**Salmo salar Pyruvate kinase (pk)**

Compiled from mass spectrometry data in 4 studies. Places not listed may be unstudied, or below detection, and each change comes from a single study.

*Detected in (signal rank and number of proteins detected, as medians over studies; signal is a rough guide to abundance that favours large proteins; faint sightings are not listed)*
  foodcrust [rank 2 of 190 (1 study)]
  blood serum [rank 100 of 440 (1 study)]
  blood plasma [rank 180 of 370 (1 study)]
  medulla oblongata [rank 2700 of 9100 (1 study)]
  optic tectum [rank 3400 of 9400 (1 study)]
  cerebellum [rank 4800 of 9300 (1 study)]
  telencephalon [rank 5500 of 9700 (1 study)]
  pituitary gland [rank 6300 of 9400 (1 study)]